**LOC100779751 (Eukaryotic translation initiation factor 3 subunit C), Glycine max**

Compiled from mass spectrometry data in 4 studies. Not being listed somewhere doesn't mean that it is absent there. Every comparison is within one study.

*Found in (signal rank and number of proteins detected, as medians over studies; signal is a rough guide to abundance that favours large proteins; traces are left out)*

• root — rank 1300 of 5500 (1 study)
• leaf — rank 1800 of 7200 (1 study)
• seed — rank 2400 of 3500 (1 study)
• alternative protein food — rank 2800 of 4300 (1 study)